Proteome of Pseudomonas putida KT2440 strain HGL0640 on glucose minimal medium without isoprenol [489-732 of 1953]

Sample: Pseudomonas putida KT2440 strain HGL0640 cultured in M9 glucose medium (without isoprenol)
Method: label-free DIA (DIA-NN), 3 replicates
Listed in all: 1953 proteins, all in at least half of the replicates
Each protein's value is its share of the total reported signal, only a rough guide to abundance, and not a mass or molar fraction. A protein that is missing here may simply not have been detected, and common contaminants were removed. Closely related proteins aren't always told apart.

| Symbol | Accession | Name | Abundance (ppm) |
| --- | --- | --- | --- |
| ribAB-I | Q88QH7 | 3,4-dihydroxy-2-butanone 4-phosphate synthase | 400 |
| fleQ | Q88ET0 | Transcriptional regulator FleQ | 400 |
| cmk | Q88M04 | Cytidylate kinase | 400 |
| gor | Q88GA5 | Glutathione reductase | 400 |
| suhB | Q88PL2 | Inositol-1-monophosphatase | 400 |
| PP_1876 | Q88LQ3 | ATP/GTP-binding protein of the AAA+ family | 400 |
| fadB | Q88L02 | Fatty acid oxidation complex subunit alpha | 400 |
| lysA-II | Q88CF4 | Diaminopimelate decarboxylase | 390 |
| pheA | Q88M06 | Bifunctional chorismate mutase/prephenate dehydratase | 390 |
| PP_2364 | Q88KC6 | Peptidase M14 domain-containing protein | 390 |
| algB | Q88RJ6 | Alginate biosynthesis transcriptional regulatory protein AlgB | 390 |
| spuE | Q88CK0 | Spermidine/putrescine ABC transporter-periplasmic subunit | 380 |
| PP_1635 | Q88MD8 | DNA-binding response regulator | 380 |
| dnaJ | Q88DU3 | Chaperone protein DnaJ | 380 |
| parE | Q88DB2 | DNA topoisomerase 4 subunit B | 380 |
| glmU | Q88BX6 | Bifunctional protein GlmU | 380 |
| amgK | Q88QT3 | N-acetylmuramate/N-acetylglucosamine kinase | 380 |
| exbB | Q88C77 | Biopolymer transport protein ExbB | 380 |
| pyrF | Q88LW2 | Orotidine 5'-phosphate decarboxylase | 380 |
| yajC | Q88PL6 | Sec translocon accessory complex subunit YajC | 380 |
| topA | Q88KZ9 | DNA topoisomerase 1 | 380 |
| prpC | Q88KF5 | Citrate synthase | 380 |
| hldE | Q88D93 | Bifunctional protein HldE | 370 |
| PP_2187 | Q88KV2 | Universal stress protein family | 370 |
| aspA | Q88C45 | Aspartate ammonia-lyase | 370 |
| PP_0750 | Q88PU8 | Aminopeptidase | 370 |
| nuoI | Q88FH0 | NADH-quinone oxidoreductase subunit I | 370 |
| PP_1663 | Q88MB1 | Dehydrogenase | 370 |
| ptxB | Q88PM6 | Phosphonate transport system-binding protein | 370 |
| PP_1756 | Q88M19 | DUF2059 domain-containing protein | 360 |
| PP_3496 | Q88H65 | Endoribonuclease L-PSP | 360 |
| kdsC | Q88P96 | 3-deoxy-D-manno-octulosonate 8-phosphate phosphatase KdsC | 360 |
| mfd | Q88KZ1 | Transcription-repair-coupling factor | 360 |
| polA | Q88RK6 | DNA polymerase I | 360 |
| grxD | Q88NX2 | Glutaredoxin | 360 |
| atpE | Q88BW9 | ATP synthase subunit c | 360 |
| tpiA | Q88DV4 | Triosephosphate isomerase | 360 |
| PP_0368 | Q88QW6 | 3-methylmercaptopropionyl-CoA dehydrogenase | 350 |
| gcvT | Q88CI7 | Aminomethyltransferase | 350 |
| glnK | Q88CE7 | Activator of NRII(GlnL/NtrB) phosphatase | 350 |
| PP_1786 | Q88LZ0 | Glycosyl transferase | 350 |
| gltR-II | Q88P41 | DNA-binding response regulator | 350 |
| rpoS | Q88ME8 | RNA polymerase sigma factor RpoS | 350 |
| mmsA-I | Q88Q97 | methylmalonate-semialdehyde dehydrogenase (CoA acylating) | 350 |
| obg | Q88Q08 | GTPase Obg | 350 |
| braF | Q88NR7 |  | 350 |
| PP_4798 | Q88DM7 | Membrane-bound lytic murein transglycosylase | 350 |
| ompR | Q88R87 | DNA-binding dual transcriptional regulator OmpR | 350 |
| fabA | Q88FC4 | 3-hydroxydecanoyl-[acyl-carrier-protein] dehydratase | 350 |
| murE | Q88N81 | UDP-N-acetylmuramoyl-L-alanyl-D-glutamate--2,6-diaminopimelate ligase | 340 |
| PP_1826 | Q88LV1 | Hydrolase, isochorismatase family | 340 |
| PP_4315 | Q88EY5 | Enzyme | 340 |
| kdsD | Q88P95 | Arabinose 5-phosphate isomerase | 340 |
| cbpA | Q88DH7 | Curved DNA-binding protein | 340 |
| ftsY | Q88CR9 | Signal recognition particle receptor FtsY | 340 |
| elbB | Q88CG1 | Glyoxalase | 340 |
| PP_4573 | Q88E93 | ATPase, AAA family | 340 |
| hscA | Q88PK4 | Chaperone protein HscA homolog | 340 |
| spuB | Q88CJ7 | Glutamylpolyamine synthetase | 340 |
| PP_3768 | Q88GF6 | Shikimate 5-dehydrogenase | 340 |
| PP_0181 | Q88RE9 | TIGR02647 family protein | 340 |
| gloA | Q88GF8 | Lactoylglutathione lyase | 340 |
| zipA | Q88F24 | Cell division protein ZipA | 330 |
| PP_1113 | Q88NU1 | cysteine synthase | 330 |
| murF | Q88N80 | UDP-N-acetylmuramoyl-tripeptide--D-alanyl-D-alanine ligase | 330 |
| rpoN | P0A171 | RNA polymerase sigma-54 factor | 330 |
| glgP | Q88CY8 | Alpha-1,4 glucan phosphorylase | 330 |
| dppA | Q88PG8 |  | 330 |
| PP_0640 | Q88Q58 | ATPase AAA-type core domain-containing protein | 330 |
| PP_1291 | Q88NC1 | PhoH family protein | 330 |
| ligA | Q88F25 | DNA ligase | 330 |
| hrpA | Q88EC0 | RNA helicase | 330 |
| mutS | Q88ME7 | DNA mismatch repair protein MutS | 330 |
| cysA | Q88CL2 | Sulfate/thiosulfate import ATP-binding protein CysA | 330 |
| fmt | Q88RR2 | Methionyl-tRNA formyltransferase | 330 |
| PP_3155 | Q88I46 | Metal-pseudopaline receptor CntO | 320 |
| prfC | Q88PH8 | Peptide chain release factor 3 | 320 |
| dapC | Q88MI3 | N-succinyl-L,L-diaminopimelate aminotransferase alternative | 320 |
| hinT | Q88QR0 | Aminoacyl-adenylate hydrolase/purine nucleoside phosphoramidase | 320 |
| PP_2867 | Q88IY2 | Pyridine nucleotide-disulphide oxidoreductase family protein | 320 |
| sdhC | Q88FA5 | Succinate dehydrogenase cytochrome b556 subunit | 320 |
| tsaE | Q88DC9 | tRNA threonylcarbamoyladenosine biosynthesis protein TsaE | 320 |
| PP_1322 | Q88N90 | Lipoprotein | 320 |
| PP_1423 | Q88MZ5 | Uncharacterized protein | 320 |
| PP_4379 | Q88ES4 | Beta-ketoacyl-acyl-carrier-protein synthase I | 320 |
| glnE | Q88QZ4 | Bifunctional glutamine synthetase adenylyltransferase/adenylyl-removing enzyme | 320 |
| trpD | Q88QR7 | Anthranilate phosphoribosyltransferase | 320 |
| mpl | Q88QE7 | UDP-N-acetylmuramate--L-alanyl-gamma-D-glutamyl-meso-2,6-diaminoheptandioate ligase | 310 |
| PP_1845 | Q88LT2 | Enoyl-CoA hydratase/isomerase family protein | 310 |
| PP_3248 | Q88HV5 | Dyp-type peroxidase family protein | 310 |
| PP_5304 | Q88C79 | Lipoprotein | 310 |
| xenB | Q88PD0 | Xenobiotic reductase B | 310 |
| tldD | Q88PB0 | Protease involved in Microcin B17 maturation and in sensitivity to the DNA gyrase inhibitor LetD | 310 |
| sdhD | Q88FA6 | Succinate dehydrogenase hydrophobic membrane anchor subunit | 310 |
| rhdA | Q88DC0 | Sulfurtransferase | 310 |
| tgt | Q88PL7 | Queuine tRNA-ribosyltransferase | 310 |
| bamD | Q88Q73 | Outer membrane protein assembly factor BamD | 310 |
| lipA | Q88DM5 | Lipoyl synthase | 310 |
| hsdM | Q88DS8 | site-specific DNA-methyltransferase (adenine-specific) | 300 |
| lolA | Q88FS9 | Outer-membrane lipoprotein carrier protein | 300 |
| nfnB | Q88K59 | 6,7-dihydropteridine reductase | 300 |
| mmsA-II | Q88E01 | methylmalonate-semialdehyde dehydrogenase (CoA acylating) | 300 |
| hupA | Q88C70 | DNA-binding protein HU-alpha | 300 |
| dppD | Q88PH1 | ABC-type dipeptide transporter | 300 |
| rpoZ | Q88C82 | DNA-directed RNA polymerase subunit omega | 300 |
| PP_3904 | Q88G22 | Uncharacterized protein | 300 |
| pdxJ | Q88MY2 | Pyridoxine 5'-phosphate synthase | 300 |
| slyB | Q88NS3 | Outer membrane lipoprotein | 300 |
| PP_2217 | Q88KS2 | enoyl-CoA hydratase | 300 |
| PP_4689 | Q88DX9 | Heme/hemin ABC transporter, periplasmic heme/hemin-binding protein | 290 |
| PP_3234 | Q88HW9 | Heat shock protein, HSP20 family | 290 |
| relA | Q88MB8 | GTP pyrophosphokinase | 290 |
| rsfS | Q88DL6 | Ribosomal silencing factor RsfS | 290 |
| rbfA | Q88DV8 | Ribosome-binding factor A | 290 |
| map | Q88MI1 | Methionine aminopeptidase | 290 |
| tesB | Q88DR1 | Acyl-CoA thioesterase 2 | 290 |
| panC | Q88DW8 | Pantothenate synthetase | 290 |
| fumC | Q88M20 | Fumarate hydratase class II | 280 |
| PP_1726 | Q88M48 | ABC transporter, periplasmic binding protein | 280 |
| PP_2396 | Q88K95 | DUF4174 domain-containing protein | 280 |
| PP_5292 | Q88C91 | Catabolite repression control protein | 280 |
| sbp-I | Q88EZ5 | Sulfate ABC transporter | 280 |
| spuI | Q88CJ6 | Glutamylpolyamine synthetase | 280 |
| yfgD | Q88MC8 | Arsenate reductase | 280 |
| astB | Q88EI5 | N-succinylarginine dihydrolase | 280 |
| prpB | Q88KF6 | 2-methylisocitrate lyase | 280 |
| cysB | Q88KG3 | Transcriptional dual regulator / CysB-O-acetyl-L-serine | 280 |
| uvrA | Q88QK7 | UvrABC system protein A | 280 |
| gpsA | Q88FC9 | Glycerol-3-phosphate dehydrogenase [NAD(P)+] | 280 |
| PP_0564 | Q88QD0 | DUF2333 family protein | 280 |
| katA | Q88QK9 | Catalase | 280 |
| parB | P0A151 | Probable chromosome-partitioning protein ParB | 270 |
| astE | Q88EI7 | Succinylglutamate desuccinylase | 270 |
| PP_5232 | Q88CE9 | Transcriptional regulator SutA RNAP-binding domain-containing protein | 270 |
| PP_0183 | Q88RE7 | Glutathione S-transferase | 270 |
| PP_1352 | P59560 | Nucleotide-binding protein PP_1352 | 270 |
| PP_4969 | Q88D58 | DUF1090 domain-containing protein | 270 |
| dsbA | Q88RK2 | Thiol:disulfide interchange protein | 270 |
| PP_3611 | Q88GV6 | Uncharacterized protein | 270 |
| pip | Q88D01 | Proline iminopeptidase | 270 |
| dld2 | Q88DT2 | D-lactate dehydrogenase (cytochrome) | 270 |
| fimV | Q88LE1 | Motility protein fimV | 270 |
| infA | P65117 | Translation initiation factor IF-1 | 270 |
| pyrR | Q88D31 | Pyrimidine operon regulatory protein/uracil phosphoribosyltransferase | 270 |
| PP_0188 | Q88RE3 | Uroporphyrin-III C-methyltransferase | 270 |
| purE | Q88C47 | N5-carboxyaminoimidazole ribonucleotide mutase | 270 |
| ydiJ | Q88EH0 | D-2-hydroxyglutarate dehydrogenase | 270 |
| pqqE | Q88QV8 | PqqA peptide cyclase | 270 |
| spoT | Q88C81 | guanosine-3',5'-bis(diphosphate) 3'-diphosphatase | 270 |
| pyrE | Q88C92 | Orotate phosphoribosyltransferase | 260 |
| PP_4017 | Q88FR6 | JmjC domain-containing protein | 260 |
| PP_2668 | Q88JI1 | ABC efflux transporter, ATP-binding protein | 260 |
| ispH | Q88Q89 | 4-hydroxy-3-methylbut-2-enyl diphosphate reductase | 260 |
| argF | Q88NX4 | Ornithine carbamoyltransferase | 260 |
| uvrD | Q88C31 | DNA helicase II | 260 |
| xpt | Q88CB6 | Xanthine phosphoribosyltransferase | 260 |
| trx-1 | Q88QI2 |  | 260 |
| PP_3288 | Q88HR5 | Universal stress protein family | 260 |
| pyrD | Q88L40 | Dihydroorotate dehydrogenase (quinone) | 250 |
| ssb | Q88QK5 | Single-stranded DNA-binding protein | 250 |
| def1 | Q88RR1 | Peptide deformylase 1 | 250 |
| ppiA | Q88EC5 | Peptidyl-prolyl cis-trans isomerase | 250 |
| ccoP-II | Q88F41 | Cbb3-type cytochrome c oxidase subunit | 250 |
| dppA-IV | Q88C98 | Periplasmic dipeptide transport protein | 250 |
| PP_1488 | Q88MT0 | Methyl-accepting chemotaxis transducer | 250 |
| yciK | Q88M12 | Oxidoreductase | 250 |
| PP_0412 | Q88QS6 | Polyamine ABC transporter, periplasmic polyamine-binding protein | 250 |
| PP_1791 | Q88LY5 | Aldolase/synthase | 250 |
| PP_5295 | Q88C88 | YicC family protein | 250 |
| lepB | Q88MY6 | Signal peptidase I | 250 |
| pqqD1 | Q88QV7 | PqqA binding protein 1 | 250 |
| PP_3491 | Q88H70 | 3-hydroxyisobutyryl-CoA hydrolase | 250 |
| cheZ | Q88EW3 | Protein phosphatase CheZ | 250 |
| PP_1842 | Q88LT5 | Glutamine amidotransferase, class I | 250 |
| ctpA | Q88CX2 | Carboxy-terminal-processing protease | 250 |
| hemE | Q88CV6 | Uroporphyrinogen decarboxylase | 240 |
| PP_4931 | Q88D96 | FAD dependent oxidoreductase domain-containing protein | 240 |
| patD | Q88MT7 | Medium chain aldehyde dehydrogenase | 240 |
| astD | Q88EI4 | N-succinylglutamate 5-semialdehyde dehydrogenase | 240 |
| PP_2132 | Q88L05 | Universal stress protein | 240 |
| PP_0855 | Q88PJ5 | Ancillary SecYEG translocon subunit | 240 |
| msrA | Q88QZ8 | Peptide methionine sulfoxide reductase MsrA | 240 |
| mucB | Q88MY9 | Sigma factor AlgU regulatory protein MucB | 240 |
| PP_0370 | Q88QW4 | 3-methylmercaptopropionyl-CoA dehydrogenase | 240 |
| PP_4975 | Q88D52 | Long-chain acyl-CoA thioester hydrolase family protein | 240 |
| PP_4696 | Q88DX2 | Alginate biosynthesis transcriptional regulatory protein AlgB | 240 |
| aruG | Q88EI3 |  | 240 |
| PP_4030 | Q88FQ7 | Enoyl-CoA hydratase/isomerase family protein | 240 |
| mreC | Q88PB6 | Cell shape-determining protein MreC | 240 |
| dxs | Q88QG7 | 1-deoxy-D-xylulose-5-phosphate synthase | 240 |
| aroC | Q88LU7 | Chorismate synthase | 230 |
| PP_5353 | Q88C30 | Tim44-like domain-containing protein | 230 |
| nagZ | Q88KZ4 | Beta-hexosaminidase | 230 |
| ssuD | Q88R95 | Alkanesulfonate monooxygenase | 230 |
| PP_1752 | Q88M23 | Polyphosphate kinase-2-related domain-containing protein | 230 |
| PP_1487 | Q88MT1 | Tellurite resistance TerB family protein | 230 |
| kdsB | Q88LM7 | 3-deoxy-manno-octulosonate cytidylyltransferase | 230 |
| dnaA | P0A116 | Chromosomal replication initiator protein DnaA | 230 |
| PP_3924 | Q88G02 | SCP2 domain-containing protein | 230 |
| cafA | Q88PB3 |  | 220 |
| nadB | Q88MZ2 | L-aspartate oxidase | 220 |
| pet | Q88I17 | Aminopyrimidine aminohydrolase | 220 |
| iscU | Q88PK7 | Iron-sulfur cluster assembly scaffold protein IscU | 220 |
| opdT-I | Q88RT3 | Tyrosine-specific outer membrane porin D | 220 |
| hisH | Q88R44 | Imidazole glycerol phosphate synthase subunit HisH | 220 |
| dapF | Q88CF3 | Diaminopimelate epimerase | 220 |
| stcD | Q88DS0 | N-methylproline demethylase | 220 |
| PP_4937 | Q88D90 | Toluene tolerance protein | 220 |
| PP_4802 | Q88DM3 | UPF0250 protein PP_4802 | 220 |
| rmlC | Q88LZ4 |  | 220 |
| PP_1121 | Q88NT3 | OmpA family protein | 220 |
| PP_5156 | Q88CM4 | DUF4399 domain-containing protein | 220 |
| rpmI | Q88K25 | Large ribosomal subunit protein bL35 | 210 |
| dctD-II | Q88NY7 | C4-dicarboxylate transport transcriptional regulatory protein | 210 |
| hisB | Q88R45 | Imidazoleglycerol-phosphate dehydratase | 210 |
| PP_0759 | Q88PT9 | Peptidase M48 domain-containing protein | 210 |
| rlmN | Q88PK0 | Dual-specificity RNA methyltransferase RlmN | 210 |
| PP_5311 | Q88C72 | Signal transduction protein | 210 |
| nusB | Q88QH5 | Transcription antitermination protein NusB | 210 |
| mrp | Q88NV6 | Iron-sulfur cluster carrier protein | 210 |
| gcd | Q88MX4 | Quinoprotein glucose dehydrogenase | 210 |
| fadA | Q88L01 | 3-ketoacyl-CoA thiolase | 210 |
| PP_1134 | Q88NS1 | FAD-dependent protein C-terminal domain-containing protein | 210 |
| cheY | Q88EW2 | Response regulator for chemotactic signal transduction | 210 |
| ddlB | Q88N74 | D-alanine--D-alanine ligase B | 210 |
| zapE | Q88NA0 | Cell division protein ZapE | 210 |
| ygiF | Q88CJ4 | Thiamine triphosphatase | 210 |
| ycaO | Q88GU7 | Cofactor of beta-methylthiolation of ribosomal protein S12 | 210 |
| oprG | Q88QI8 | Outer membrane protein OprG | 210 |
| PP_1232 | Q88NH7 | Putative beta-barrel assembly-enhancing protease | 210 |
| gcvH2 | Q88CI8 | Glycine cleavage system H protein 2 | 210 |
| PP_1111 | Q88NU3 | Synthetase | 210 |
| ccoO-II | Q88F43 | Cytochrome c oxidase subunit, cbb3-type | 200 |
| corC | Q88DN5 | Magnesium and cobalt efflux protein CorC | 200 |
| davA | Q88QV2 | 5-aminopentanamidase | 200 |
| cc | Q88RK3 | Cytochrome c4 | 200 |
| alaA | Q88LQ7 | Glutamate-pyruvate aminotransferase AlaA | 200 |
| ttgA | Q88N30 | Probable efflux pump periplasmic linker TtgA | 200 |
| PP_1518 | Q88MQ2 | DUF4197 domain-containing protein | 200 |
| PP_1153 | Q88NQ2 | Lipoprotein | 200 |
| xthA | Q88IV9 | Exodeoxyribonuclease III / apurinic/apyrimidinic endodeoxyribonuclease VI | 200 |
| purK | Q88C48 | N5-carboxyaminoimidazole ribonucleotide synthase | 200 |
| spuC-II | Q88CJ8 | Polyamine:pyruvate transaminase | 200 |
| yihS | Q88P39 | Aldose-ketose isomerase | 200 |